# Adam24 Disintegrin and metalloproteinase domain-containing protein 24, Mus musculus

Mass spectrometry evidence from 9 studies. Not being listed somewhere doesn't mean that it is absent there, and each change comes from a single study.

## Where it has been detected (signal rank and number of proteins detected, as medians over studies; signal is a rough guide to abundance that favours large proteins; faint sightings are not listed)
- sperm — no. 590 of 4200 (3 studies, 460 to 1200)
- testis — no. 3800 of 8400 (1 study)
- round spermatids — no. 3500 of 5200 (1 study)

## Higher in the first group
- round spermatids vs late diplotene spermatocytes [sorted male germ cells from mouse testis]: quantified only in Round spermatids (n=3)

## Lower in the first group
- Tmem232 knockout vs wild type [sperm from the cauda epididymis of 8-week-old male mice]: 2.8× (n=3)
- Mov10l1 conditional knockout vs littermate control [testes of adult mice]: 5.4× (n=5)
- NHWD870 (4 mg/kg, 3 weeks) vs untreated [testis of six-week-old male C57 mice]: 1.6× (n=3)